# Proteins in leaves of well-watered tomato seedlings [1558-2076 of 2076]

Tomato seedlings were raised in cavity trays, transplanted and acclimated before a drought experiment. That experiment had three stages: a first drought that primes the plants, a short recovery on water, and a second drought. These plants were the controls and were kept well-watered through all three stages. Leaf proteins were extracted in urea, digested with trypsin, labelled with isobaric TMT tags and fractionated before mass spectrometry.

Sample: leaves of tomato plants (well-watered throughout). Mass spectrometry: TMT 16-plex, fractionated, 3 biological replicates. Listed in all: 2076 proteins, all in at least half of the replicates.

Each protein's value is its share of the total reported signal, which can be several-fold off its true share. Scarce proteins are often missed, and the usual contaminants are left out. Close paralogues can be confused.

id	name	share (ppm)
A0A3Q7J100	EF-hand domain-containing protein	130
LOC101267587	UMP kinase	130
A0A3Q7H1A3	Band 7 domain-containing protein	130
LOC101251351	STI1 domain-containing protein	130
LOC543937	FAD-binding PCMH-type domain-containing protein	130
LOC101252412	Transmembrane protein	130
RBM8	RNA-binding protein 8A	130
LOC101266487	Nucleoid-associated protein	130
SNF1	non-specific serine/threonine protein kinase	130
LOC101244176	magnesium chelatase	130
LOC101263234	Mitochondrial adenine nucleotide transporter ADNT1	130
LOC101250742	Rapid alkalinization factor-like	130
A0A3Q7H0E8	40S ribosomal protein S7	130
LOC101264054	DUF7906 domain-containing protein	130
LOC101260522	Ribosomal protein L37	130
LOC101264700	Elongation factor 1-alpha	130
A0A3Q7HTL6	CS domain-containing protein	130
A0A3Q7IFD8	Uncharacterized protein	130
A0A3Q7FTI8	Aminotransferase class I/classII domain-containing protein	130
A0A3Q7HIL7	Calponin-homology (CH) domain-containing protein	130
LOC101246961	Uncharacterized protein	130
LOC101266557	NAD-dependent epimerase/dehydratase domain-containing protein	130
LOC101261426	Pectinesterase	130
LOC101261271	Cytochrome c domain-containing protein	130
ACAT1	Acetyl-CoA C-acetyltranferase 1	130
LOC101252123	Phosphoribosyltransferase domain-containing protein	130
LOC101263326	28S ribosomal protein S34, mitochondrial	130
A0A3Q7F190	NTF2 domain-containing protein	130
LOC101254027	40S ribosomal protein S21	130
A0A3Q7GMU5	eRF1 domain-containing protein	130
A0A3Q7ERJ1	Ribosome biogenesis protein BOP1 homolog	130
A0A3Q7EKW0	SPX domain-containing protein	130
LOC101250539	Bifunctional inhibitor/plant lipid transfer protein/seed storage helical domain-containing protein	130
A0A3Q7I7H7	threonine--tRNA ligase	130
LOC101245175	Uncharacterized protein	130
A0A3Q7GQ70	ALA-interacting subunit	130
A0A3Q7H2S1	Uncharacterized protein	130
P30221	17.8 kDa class I heat shock protein	130
Q01413	Glucan endo-1,3-beta-glucosidase B	130
LOC101252417	RNA polymerase II transcriptional coactivator KELP	130
LOC101249904	ACT domain-containing protein ACR	130
LOC101262083	Potassium transporter	130
LOC101259619	Differentiation-associated protein 1	130
LOC101262004	Ribosomal protein L6 N-terminal domain-containing protein	130
A0A3Q7EUJ8	J domain-containing protein	130
LOC101262260	Cyanobacterial aminoacyl-tRNA synthetase CAAD domain-containing protein	130
LOC101259134	Cytochrome P450	130
LOC101266220	Derlin	120
LOC101246035	alanine transaminase	120
LOC101264571	FAD-binding PCMH-type domain-containing protein	120
A0A3Q7FGM4	Uncharacterized protein	120
LOC101249717	Localized to the inner membrane of the chloroplast	120
TCTP	Translationally-controlled tumor protein homolog	120
LOC101260937	methionine--tRNA ligase	120
LOC104649487	Protein LHCP TRANSLOCATION DEFECT	120
LeVP3	H(+)-exporting diphosphatase	120
LOC101263468	Protein YIP	120
A0A3Q7G7C0	Protein MITOFERRINLIKE 1, chloroplastic	120
LOC101255117	Uncharacterized protein	120
A0A3Q7GC38	Uncharacterized protein	120
LOC101260765	RRM domain-containing protein	120
A0A3Q7JIS6	Prohibitin	120
Cel8	Endoglucanase	120
A0A3Q7GIZ5	Glutathione hydrolase	120
LOC101250522	OB domain-containing protein	120
LOC101254708	Methyltransferase type 11 domain-containing protein	120
LOC101261090	Pyrroline-5-carboxylate reductase	120
A0A3Q7G6Z5	protein-serine/threonine phosphatase	120
A0A3Q7F171	Peptidase C1A papain C-terminal domain-containing protein	120
A0A3Q7EDZ1	Uncharacterized protein	120
LOC101264616	Bet v I/Major latex protein domain-containing protein	120
A0A3Q7HQY9	Uncharacterized protein	120
LOC101268721	Cupin 2 conserved barrel domain-containing protein	120
A0A3Q7F934	Saccharopine dehydrogenase NADP binding domain-containing protein	120
A0A3Q7H3D4	carbamoyl-phosphate synthase (glutamine-hydrolyzing)	120
A0A3Q7ES85	Biotin carboxylase	120
LOC101251259	Oxalate--CoA ligase	120
LOC101260362	Lil3 protein	120
LOC101264478	Uncharacterized protein	120
LOC101268656	40S ribosomal protein S19	120
A0A3Q7GMD6	NADH:ubiquinone reductase (non-electrogenic)	120
LOC101247034	T-complex protein 1 subunit eta	120
ABCB25	ABC transporter B family member 25, mitochondrial	120
LOC101260787	Pectinesterase	120
A0A3Q7FNP5	Aspartyl aminopeptidase	120
LOC101258304	Peptidase A1 domain-containing protein	120
LOC101256609	SUF system FeS cluster assembly SufBD N-terminal domain-containing protein	120
A0A3Q7I5J4	RRM domain-containing protein	120
A0A3Q7FCM8	Dentin sialophosphoprotein-like	120
A0A3Q7J1Z3	LOV domain-containing protein	120
A0A3Q7EMQ3	Hydroxyproline-rich glycoprotein family protein	120
A0A3Q7FRU0	ATP synthase subunit gamma	120
LOC101254310	Methyltransferase type 11 domain-containing protein	120
A0A3Q7FPW5	Protein kinase domain-containing protein	120
LOC101268433	Xaa-Pro aminopeptidase P	120
DHBK	Putative 3,4-dihydroxy-2-butanone kinase	110
LOC101247715	Vacuolar protein sorting-associated protein 26A	110
A0A3Q7HUC8	Uncharacterized protein	110
LOC101262369	Uncharacterized protein	110
LOC101258267	Peptidase A1 domain-containing protein	110
LOC101248200	Charged multivesicular body protein 5	110
LOC101252596	Thioredoxin domain-containing protein	110
LOC101257485	Ras-related protein RABA1f	110
GPXle-1	Probable phospholipid hydroperoxide glutathione peroxidase	110
A0A3Q7EUN5	glutamate--tRNA ligase	110
A0A3Q7IMU3	60S ribosomal protein L4 C-terminal domain-containing protein	110
A0A3Q7GXJ2	Uncharacterized protein	110
LOC101253168	Sialyltransferase-like protein 2	110
LOC101267033	Uncharacterized protein	110
LOC101249542	Alpha-galactosidase	110
A0A3Q7I945	WW domain-containing protein	110
LOC101246996	Protein TIC 20	110
LOC101266515	Uncharacterized protein	110
LOC101266983	Uncharacterized protein	110
LOC101248044	WPP domain-containing protein	110
LOC101243818	Uncharacterized protein	110
A0A3Q7GQJ1	Protein transport protein Sec61 subunit beta	110
LOC101244997	GTP-binding protein SAR1A	110
A0A3Q7HTE1	Prokaryotic-type class I peptide chain release factors domain-containing protein	110
LOC101254150	oligopeptidase A	110
LOC101255446	GOLD domain-containing protein	110
LOC101248189	ABC1 atypical kinase-like domain-containing protein	110
A0A3Q7F572	Trichome birefringence-like N-terminal domain-containing protein	110
A0A3Q7H1I0	60S ribosomal protein L44	110
LOC101260659	NADH-ubiquinone oxidoreductase 21kDa subunit N-terminal domain-containing protein	110
A0A3Q7I083	E1 ubiquitin-activating enzyme	110
A0A3Q7HHB8	EF-hand domain-containing protein	110
A0A3Q7JDM3	Ubiquitin-fold modifier 1	110
A0A3Q7J265	Histone H2A	110
A0A3Q7EQL6	SET domain-containing protein	110
LOC101262979	Eukaryotic translation initiation factor 3 subunit I	110
A0A3Q7F2G2	Uncharacterized protein	110
A0A3Q7GC82	glutathione transferase	110
A0A3Q7I8Z3	3-isopropylmalate dehydratase	110
LOC101258515	Uncharacterized protein	110
LOC101264287	K Homology domain-containing protein	110
A0A3Q7GHF0	NTF2 domain-containing protein	110
LOC101263355	Senescence domain-containing protein	110
A0A3Q7IS18	RRM domain-containing protein	110
LOC101257751	Glucosidase 2 subunit beta	110
kdsA	3-deoxy-8-phosphooctulonate synthase	110
A0A3Q7FJ73	Uncharacterized protein	100
LOC101251324	Ferredoxin thioredoxin reductase alpha chain domain-containing protein	100
LOC104648556	Chlororespiratory reduction 41	100
CCS	Superoxide dismutase copper chaperone	100
LOC101266633	Proteasome subunit alpha type	100
A0A3Q7FER0	AIG1-type G domain-containing protein	100
A0A3Q7EHZ1	Protein kinase domain-containing protein	100
A0A3Q7I0F0	Peptidyl-prolyl cis-trans isomerase	100
LOC101266991	Clathrin light chain	100
A0A3Q7IJG3	Uncharacterized protein	100
A0A3Q7IL38	Eukaryotic translation initiation factor 3 subunit L	100
HXK4	Phosphotransferase	100
A0A3Q7I9P0	RRM domain-containing protein	100
LOC101266837	Uncharacterized protein	100
LOC101267991	Transmembrane protein 214-A	100
LOC101252419	DUF304 domain-containing protein	100
A0A3Q7FB12	PPM-type phosphatase domain-containing protein	100
LOC101248295	Alpha-1,4 glucan phosphorylase	100
LOC101255830	DUF255 domain-containing protein	100
A0A3Q7HH85	Uncharacterized protein	100
A0A3Q7JGP1	Tubulin beta chain	100
LOC101261424	Protein kinase domain-containing protein	100
LOC101250046	Uncharacterized protein	100
A0A3Q7F6F2	Ribosomal protein S10 domain-containing protein	100
LOC101244412	Uncharacterized protein	100
A0A3Q7G251	Glycosyltransferase	100
LOC101267668	ACT domain-containing protein ACR	100
A0A3Q7G5H5	peptidylprolyl isomerase	100
LOC101252838	NADH:ubiquinone reductase (non-electrogenic)	100
A0A3Q7H7H5	ABC transporter E family member 2	100
LOC101251489	Anaphase-promoting complex subunit 4 WD40 domain-containing protein	99
A0A3Q7GJ53	Uncharacterized protein	99
A0A3Q7GFK9	Ubiquinone biosynthesis protein COQ4 homolog, mitochondrial	98
A0A3Q7FEP9	protoporphyrinogen oxidase	98
LOC101254474	UBX domain-containing protein	98
LOC101253766	Aldose 1-epimerase	97
ldh	L-lactate dehydrogenase	97
LOC101265950	formate--tetrahydrofolate ligase	97
A0A3Q7GMH3	Protein phosphatase	97
A0A3Q7FU03	peroxidase	97
LOC101253700	GRAM domain-containing protein	97
LOC101259125	Metal-nicotianamine transporter YSL7	97
A0A3Q7JQU3	Cupin type-1 domain-containing protein	97
A0A3Q7FFB2	RRM domain-containing protein	97
A0A3Q7GHC2	Bifunctional inhibitor/plant lipid transfer protein/seed storage helical domain-containing protein	96
A0A3Q7GV56	FAD-binding domain-containing protein	96
LOC101250094	Protein LOW PSII ACCUMULATION 2, chloroplastic	96
LOC101266192	MSP domain-containing protein	96
A0A3Q7IZA2	Uncharacterized protein	96
A0A3Q7ETZ9	Translocon-associated protein subunit alpha	96
LOC101248487	Protein kinase domain-containing protein	95
A0A3Q7GDQ0	Histone H2A/H2B/H3 domain-containing protein	95
A0A3Q7FSR6	Glutathione S-transferase 3, mitochondrial	95
F1JYZ5	Autophagy-related protein	95
LOC101248245	J domain-containing protein	94
LOC101262099	Calcium-transporting ATPase	94
LOC101246647	ER membrane protein complex subunit 4	93
LOC101253307	Peptidyl-prolyl cis-trans isomerase	93
A0A3Q7H9X4	Glycosyltransferase	93
LOC101250600	Ribosomal protein L6 N-terminal domain-containing protein	93
LOC101256543	Uncharacterized protein	92
clpP	ATP-dependent Clp protease proteolytic subunit	92
LOC101260594	Acyl-CoA-binding domain-containing protein 4	92
LOC101260234	AB hydrolase-1 domain-containing protein	91
A0A3Q7F4P6	NAD(P)H dehydrogenase (quinone)	91
A0A3Q7IR86	Enoyl reductase (ER) domain-containing protein	91
LOC101261178	TBCC domain-containing protein 1	91
LOC101262749	CCT-theta	90
LOC101259161	Peptidase A1 domain-containing protein	90
A0A3Q7HHA0	Uncharacterized protein	90
LOC101267299	Histone-binding protein RBBP4 N-terminal domain-containing protein	90
LOC101267619	PCI domain-containing protein	90
LOC101252921	ATP-dependent (S)-NAD(P)H-hydrate dehydratase	89
LOC101261973	Ras-related protein RHN1	89
NXD1	Protein NEOXANTHIN-DEFICIENT 1	89
A0A3Q7GAW6	Geranylgeranyl pyrophosphate synthase 2	89
ORR	NAD(P)H-quinone oxidoreductase subunit M, chloroplastic	89
LOC101263984	PLAT domain-containing protein	88
LOC101267377	CHCH domain-containing protein	88
LOC101268878	Protein kinase domain-containing protein	88
LOC101244466	Orange protein	88
LOC101243628	Lysine--tRNA ligase	88
A0A3Q7J1A7	UBC core domain-containing protein	88
A0A3Q7ID18	Probable 6-phosphogluconolactonase	87
INT4	Inositiol transporter 4	87
A0A3Q7J120	Serine/threonine-protein phosphatase	87
A0A3Q7F3Q2	Malectin-like domain-containing protein	87
A0A3Q7FGK5	T4P13.26 protein	87
LOC101264041	Protein MULTIPLE CHLOROPLAST DIVISION SITE 1	87
SODCP.2	Superoxide dismutase [Cu-Zn], chloroplastic	87
TIC214	Protein TIC 214	86
LOC101265028	Dolichyl-diphosphooligosaccharide--protein glycosyltransferase subunit 2	86
LOC101254456	SLH domain-containing protein	85
LOC101259250	Uncharacterized protein	85
A0A3Q7F713	GDP-mannose 4,6-dehydratase	85
LOC101260623	RIN4 pathogenic type III effector avirulence factor Avr cleavage site domain-containing protein	85
LOC101268298	CSC1-like protein ERD4	85
A0A3Q7IQ51	Carboxypeptidase	85
LOC101246828	40S ribosomal protein S4	85
LOC101250908	Uncharacterized protein	85
LOC101259103	RRM domain-containing protein	85
A0A3Q7ETU1	NADH dehydrogenase [ubiquinone] 1 beta subcomplex subunit 9	84
LOC101244113	Alpha-1,4 glucan phosphorylase	84
LOC101257708	Amine oxidase domain-containing protein	84
LOC101265488	NmrA-like domain-containing protein	84
LOC101247915	6-phosphogluconate dehydrogenase, decarboxylating	84
FPS1	Farnesyl pyrophosphate synthase	84
LOC101264296	Superoxide dismutase	84
LOC101251424	Fucosyltransferase	83
A0A3Q7EPG2	TIR domain-containing protein	83
K4BVH7	Coatomer subunit alpha	83
LOC101266760	cAMP-regulated phosphoprotein 19-related protein	83
LOC101266303	CobQ/CobB/MinD/ParA nucleotide binding domain-containing protein	83
LOC101250808	40S ribosomal protein SA	83
A0A3Q7EJ42	Aldehyde oxidase	83
LOC101266646	Glutaredoxin domain-containing protein	82
A0A3Q7FHS2	ABC transmembrane type-1 domain-containing protein	82
A0A3Q7JGA3	Peptidyl-prolyl cis-trans isomerase	82
A0A3Q7HWE8	Late embryogenesis abundant protein LEA-2 subgroup domain-containing protein	82
LOC101250334	Mitochondrial deoxynucleotide carrier	82
A0A3Q7F0F8	40S ribosomal protein S16	81
LOC101246464	AMP deaminase	81
LOC101255136	Acireductone dioxygenase	81
LOC101247002	RRM domain-containing protein	81
A0A3Q7H2N7	Phospholipid/glycerol acyltransferase domain-containing protein	81
LOC101243638	23 kDa subunit of oxygen evolving system of photosystem II	81
Q8W4Y5	ASC1-like protein	80
LOC101262972	Pollen Ole e 1 allergen and extensin family protein	80
A0A3Q7IQV2	Methylenetetrahydrofolate reductase	80
LOC101244981	Bifunctional inhibitor/plant lipid transfer protein/seed storage helical domain-containing protein	80
A0A3Q7GJR0	Ultraviolet-B receptor UVR8	79
LOC543548	shikimate dehydrogenase (NADP(+))	79
LOC101262700	fructose-bisphosphatase	79
LOC101259467	La protein 1	79
LOC101245005	Peptidyl-prolyl cis-trans isomerase	79
LOC101266532	galactinol--sucrose galactosyltransferase	79
A0A3Q7G9S5	Glycosyltransferase	79
A0A3Q7IEY2	Expansin	79
A0A3Q7EYX0	Ubiquitin receptor RAD23	79
A0A3Q7EL28	ATG8-interacting protein 1	79
LOC101259317	NAD(P)-binding domain-containing protein	79
A0A3Q7HIC2	Calcium-dependent protein kinase	79
LOC101256123	Prokaryotic-type class I peptide chain release factors domain-containing protein	78
LOC544309	Uncharacterized protein	78
HSD2	3-beta hydroxysteroid dehydrogenase/isomerase domain-containing protein	78
LOC101261382	Protein PLASTID MOVEMENT IMPAIRED 2	78
A0A3Q7EID9	Inosine/uridine-preferring nucleoside hydrolase domain-containing protein	77
A0A3Q7F0G7	Protein FLX-like 2	77
A0A3Q7I316	Rhodanese domain-containing protein	76
LOC101268869	AB hydrolase-1 domain-containing protein	76
LOC101260723	SSD domain-containing protein	76
A0A3Q7HQI3	PITH domain-containing protein	76
A0A3Q7HFW0	DEK C-terminal domain-containing protein	76
A0A3Q7G3C1	23 kDa subunit of oxygen evolving system of photosystem II	76
MCA1	Metacaspase	76
LOC101260358	DUF1068 domain-containing protein	76
psaC	Photosystem I iron-sulfur center	75
A0A3Q7GZS7	Uncharacterized protein	75
A0A3Q7EL16	methenyltetrahydrofolate cyclohydrolase	75
A0A3Q7GCF9	AB hydrolase-1 domain-containing protein	75
LOC101260451	Biogenesis of lysosome-related organelles complex 1 subunit 7	75
A0A3Q7GVR1	Glycylpeptide N-tetradecanoyltransferase	75
LOC101258885	2Fe-2S ferredoxin-type domain-containing protein	75
LOC101252319	Jacalin-type lectin domain-containing protein	75
A0A3Q7FH86	Transmembrane protein	75
LOC101248782	Uncharacterized protein	75
LOC101244198	FGGY carbohydrate kinase domain-containing protein	75
A0A3Q7GCW7	MHD domain-containing protein	74
LOC101256398	40S ribosomal protein S8	74
LOC101266993	SnoaL-like domain-containing protein	74
LOC101251332	Tim44-like domain-containing protein	74
A0A3Q7IZ80	Late embryogenesis abundant protein LEA-2 subgroup domain-containing protein	74
LOC101257478	PH domain-containing protein	74
LOC101251764	Pantothenate kinase 2	73
TBP1	26S proteasome regulatory subunit 6A homolog	73
A0A3Q7GCL1	Uncharacterized protein	73
A0A3Q7F6K5	Splicing factor 3A subunit 1	73
LOC101254814	Histidine kinase/HSP90-like ATPase domain-containing protein	73
A0A3Q7IDU9	Transmembrane 9 superfamily member	72
A0A3Q7HIX9	Cytochrome P450	72
LTC	Cysteine proteinase inhibitor	71
A0A3Q7H226	Translation initiation factor IF2/IF5 domain-containing protein	71
A0A3Q7GCP2	Helicase ATP-binding domain-containing protein	71
LOC101244329	PPM-type phosphatase domain-containing protein	71
LOC101253115	TOG domain-containing protein	71
LOC101251472	OB domain-containing protein	71
LOC101249396	TPX2 C-terminal domain-containing protein	71
A0A3Q7IKU9	NAC-A/B domain-containing protein	71
A0A3Q7GD72	Phosphatidic acid phosphatase type 2/haloperoxidase domain-containing protein	71
LOC101249724	Sulfhydryl oxidase	71
LOC101254341	RRM domain-containing protein	70
LeSSADH	Succinate-semialdehyde dehydrogenase	70
LOC101244402	UBX domain-containing protein	70
ABCF1	ABC transporter domain-containing protein	70
A0A3Q7FN93	Pectinesterase inhibitor domain-containing protein	70
LOC101265244	Lipoyl-binding domain-containing protein	69
LOC101261457	Cytochrome b5 heme-binding domain-containing protein	69
LOC101260667	RRM domain-containing protein	69
ndhB2/ndhB1	NAD(P)H-quinone oxidoreductase subunit 2 B, chloroplastic	69
LOC104644379	Glutaredoxin-dependent peroxiredoxin	69
A0A3Q7I8C3	N-acetyltransferase domain-containing protein	68
LOC101252203	caffeoyl-CoA O-methyltransferase	68
A0A3Q7EP89	FACT complex subunit	68
LOC101055573	Sucrose-phosphate synthase	68
LOC101244055	Iron-binding zinc finger CDGSH type domain-containing protein	68
LOC101267419	1-acyl-sn-glycerol-3-phosphate acyltransferase	67
HSC-2	Heat shock cognate 70 kDa protein 2	67
A0A3Q7ES58	Uncharacterized protein	67
A0A3Q7JDH0	Protein kinase domain-containing protein	67
LOC101249506	methenyltetrahydrofolate cyclohydrolase	66
LOC101248052	glutathione transferase	66
A0A3Q7IE23	UDP-glycosyltransferases domain-containing protein	66
LOC101262406	Nuclear pore protein	66
LOC101265478	NAD(P)H-quinone oxidoreductase subunit N, chloroplastic	65
LOC101257584	Probable bifunctional methylthioribulose-1-phosphate dehydratase/enolase-phosphatase E1	65
A0A3Q7FBJ0	COBRA-like protein	65
IDI1	isopentenyl-diphosphate Delta-isomerase	65
LOC101253185	Protein FLX-like 3	65
A0A3Q7J322	Major facilitator superfamily (MFS) profile domain-containing protein	65
LOC101255347	Uncharacterized protein	64
G	CAAX amino terminal protease	64
A0A3Q7EPA9	serine--tRNA ligase	64
LOC101255065	Fungal lipase-like domain-containing protein	64
Rab11a	Uncharacterized protein	63
LOC101264803	NAD-dependent epimerase/dehydratase domain-containing protein	63
LOC101261898	50S ribosomal protein L4, chloroplastic	63
A0A3Q7FPY9	Cysteine protease	62
LOC101254686	AAA+ ATPase domain-containing protein	62
AGP-S2	Glucose-1-phosphate adenylyltransferase	61
A0A3Q7FP61	Protein kinase domain-containing protein	61
A0A3Q7JBL2	Uncharacterized protein	60
LOC112940027	Serpin domain-containing protein	60
SPDSYN	Spermidine synthase	60
RAN2/RAN1	GTP-binding nuclear protein Ran2	60
A0A3Q7HVN5	J domain-containing protein	60
LOC101256918	Uncharacterized protein	59
LOC101265789	Uncharacterized protein	59
LOC543639	Pyruvate dehydrogenase E1 component subunit alpha	59
LOC101258716	Glycine-rich protein	59
LOC101259864	6,7-dimethyl-8-ribityllumazine synthase	59
ArcA2	Guanine nucleotide-binding protein subunit beta-like protein	58
LOC101268287	Uncharacterized protein	58
LOC101248732	Uncharacterized protein	58
APX1	Cytosolic ascorbate peroxidase 1	57
LOC101260612	Peptide-N4-(N-acetyl-beta-glucosaminyl)asparagine amidase A	57
LOC101245814	Calcium permeable stress-gated cation channel 1	57
A0A3Q7G5A8	Peptidase A1 domain-containing protein	57
LOC101266652	GDSL esterase/lipase	57
A0A3Q7IN81	phosphopyruvate hydratase	57
LOC101263391	Hydroxyphenylpyruvate reductase	56
LOC101256324	HIG1 domain-containing protein	56
LOC101265706	Glycosyltransferase	56
LOC101260015	Reticulon-like protein	55
ARPI	Proteinase inhibitor type-2 TR8	55
A0A3Q7H804	Protein kinase domain-containing protein	55
LOC101265376	Peptide-methionine (R)-S-oxide reductase	55
ACI14	Calcineurin-like phosphoesterase domain-containing protein	55
A0A3Q7GJK5	RanBP2-type domain-containing protein	54
LOC101268761	Uncharacterized protein	54
LOC101252593	Ribosomal protein/NADH dehydrogenase domain-containing protein	53
A0A3Q7ETM7	BZIP domain-containing protein	53
A0A3Q7HUZ2	NADH dehydrogenase [ubiquinone] 1 beta subcomplex subunit 8, mitochondrial	53
LOC101261951	UspA domain-containing protein	53
A0A3Q7J557	BED-type domain-containing protein	51
A0A3Q7GSS9	Glycosyl hydrolase family 13 catalytic domain-containing protein	51
LOC101246033	t-SNARE coiled-coil homology domain-containing protein	51
PIN4	Auxin efflux carrier component	50
A0A3Q7ETP6	Actinidain	50
A0A3Q7F5E1	OPA3-like protein	49
A0A3Q7ET02	Kinesin motor domain-containing protein	49
A0A3Q7H5S4	40S ribosomal protein S24	48
A0A3Q7HS81	ACT domain-containing protein	47
A0A3Q7HJ62	Water stress and hypersensitive response domain-containing protein	47
LOC101265999	ACT domain-containing protein	47
SODCC.5/SODCC.1	Superoxide dismutase [Cu-Zn] 2	47
pyrB	aspartate carbamoyltransferase	46
LOC101249451	Translation factor GUF1 homolog, chloroplastic	46
PP5	Serine/threonine-protein phosphatase 5	46
A0A3Q7G2R4	Cyanobacterial aminoacyl-tRNA synthetase CAAD domain-containing protein	45
A0A3Q7GNF6	Serine hydroxymethyltransferase	45
A0A3Q7G7P8	t-SNARE coiled-coil homology domain-containing protein	45
LOC101261957	Protease Do-like PDZ domain-containing protein	45
CD4A	ATP-dependent Clp protease ATP-binding subunit ClpA homolog CD4A, chloroplastic	45
LOC101247011	alanine--glyoxylate transaminase	44
A0A3Q7H3B4	Xylose isomerase	44
A0A3Q7H047	PPM-type phosphatase domain-containing protein	44
Xpo1	Exportin-1	44
LOC101262417	Glycosyl hydrolase family 32 N-terminal domain-containing protein	44
LOC101265426	Fe2OG dioxygenase domain-containing protein	43
A0A3Q7GKL8	Thioredoxin domain-containing protein	43
LOC101251088	UVR domain-containing protein	42
LOC101268011	Enhancer of mRNA-decapping protein 4 WD40 repeat region domain-containing protein	42
LOC101245283	Peptidyl-prolyl cis-trans isomerase	42
A0A3Q7G9R5	Molybdate-anion transporter	41
LOC101249160	Subtilisin-like protease SBT1.5	41
LOC101243835	Methyltransferase	41
GDH1	Glutamate dehydrogenase	41
HSC-I	Heat shock cognate 70 kDa protein 1	40
LOC101254666	SUF system FeS cluster assembly SufBD N-terminal domain-containing protein	40
LOC101258577	Ethanolamine kinase	40
LOC101254083	Mitochondrial adenine nucleotide transporter BTL3	40
A0A3Q7HXP3	diaminopimelate epimerase	40
A0A3Q7G9X1	Snakin-1	38
LOC101256070	Transmembrane protein 33 homolog	38
LOC101264173	Methyltransferase type 11 domain-containing protein	36
LOC101259706	Calcineurin-like phosphoesterase domain-containing protein	36
A0A3Q7HSF0	NAD(P)-binding domain-containing protein	36
LOC101252626	Gnk2-homologous domain-containing protein	36
A0A3Q7FNU5	Protein mago nashi homolog	35
LOC101266426	Uncharacterized protein	35
A0A3Q7GUF4	t-SNARE coiled-coil homology domain-containing protein	35
LOC101254921	Tryptophan synthase	34
LOC101249760	isoleucine--tRNA ligase	34
LOC101250822	S1 motif domain-containing protein	34
A0A3Q7HUK3	AAA+ ATPase domain-containing protein	34
A0A3Q7EPC2	ATP citrate synthase	33
LOC101244420	glutamate--tRNA ligase	32
A0A3Q7ETR0	GOLD domain-containing protein	32
ABCG1	ABC transporter domain-containing protein	31
LOC101247293	MIP18 family-like domain-containing protein	31
LOC101244156	DNA-directed RNA polymerase RBP11-like dimerisation domain-containing protein	30
LOC101247024	Major facilitator superfamily (MFS) profile domain-containing protein	30
A0A3Q7J3W4	Inosine triphosphate pyrophosphatase	30
LOC101251569	Nodulin-related protein 1	29
A0A3Q7IFK3	NAD-dependent epimerase/dehydratase domain-containing protein	29
LOC101267059	Eukaryotic translation initiation factor 3 subunit B	29
LOC101254053	GTP-binding protein	29
PLDa1	phospholipase D	28
A0A3Q7ERJ6	Uncharacterized protein	28
LOC101252197	Tr-type G domain-containing protein	28
LOC101251044	Uncharacterized protein	28
LOC101251038	Aminoacyl-transfer RNA synthetases class-II family profile domain-containing protein	27
LOC101260481	Zinc metallopeptidase EGY3, chloroplastic	27
LOC101263496	ADP,ATP carrier protein	27
LOC101249477	Glycoside hydrolase family 31 N-terminal domain-containing protein	27
LOC101252646	Mitochondrial proton/calcium exchanger protein	25
LOC101245886	Protein ECERIFERUM 26-like	25
A0A3Q7F8M3	Inositol hexakisphosphate and diphosphoinositol-pentakisphosphate kinase	25
LOC101263503	Signal peptidase complex subunit 2	25
A0A3Q7H1W0	6-phosphofructo-2-kinase domain-containing protein	24
LOC101244069	tryptophan--tRNA ligase	23
A0A3Q7HCY8	RNA helicase	23
LOC101267654	Magnesium-dependent phosphatase 1	23
LOC101245045	Uncharacterized protein	22
LOC101265627	Carboxypeptidase	22
LOC101265030	anthranilate synthase	22
LOC101244368	HTH La-type RNA-binding domain-containing protein	21
RanBP1	Ran binding protein-1	21
LOC101268558	DNA-directed RNA polymerase subunit beta	20
LOC101245685	CWF21 domain-containing protein	20
LOC101259498	DUF7906 domain-containing protein	20
LOC101263466	PITH domain-containing protein	19
A0A3Q7IYM1	Xyloglucan endotransglucosylase/hydrolase	19
A0A3Q7GRN1	Beta-glucosidase	19
PIP2-9	Plasmamembrane intrinsic protein 29	18
loxD	Lipoxygenase	18
LOC101245737	Uncharacterized protein	17
accD	Acetyl-coenzyme A carboxylase carboxyl transferase subunit beta, chloroplastic	17
LOC101258785	50S ribosomal protein L28, chloroplastic	16
A0A3Q7IXH4	Signal recognition particle subunit SRP72	16
LOC101263507	UDP-glucuronate decarboxylase	14
PIP1-7	Aquaporin PIP1-7	14
HY5	Transcription factor HY5	14
A0A3Q7H0E4	Translation elongation factor EFTu/EF1A C-terminal domain-containing protein	14
A0A3Q7JDX9	Enoyl reductase (ER) domain-containing protein	14
A0A3Q7FY73	EF-hand domain-containing protein	14
LOC101261815	Strictosidine synthase conserved region domain-containing protein	14
A0A3Q7IIH8	Damage-control phosphatase ARMT1-like metal-binding domain-containing protein	13
LOC101252420	FHA domain-containing protein	13
LOC101247869	Uncharacterized protein	12
O22478	Importin subunit alpha	12
A0A3Q7JCL7	Syntaxin 6 N-terminal domain-containing protein	12
A0A3Q7FUY9	50S ribosomal protein L14	11
LOC101255745	ethanolamine-phosphate cytidylyltransferase	10
A0A3Q7GFK1	Carbohydrate kinase PfkB domain-containing protein	8.1
LOC101263271	G-patch domain-containing protein	8
LOC101265008	Uncharacterized protein	7.7
A0A3Q7FWB6	AP2/ERF domain-containing protein	1.3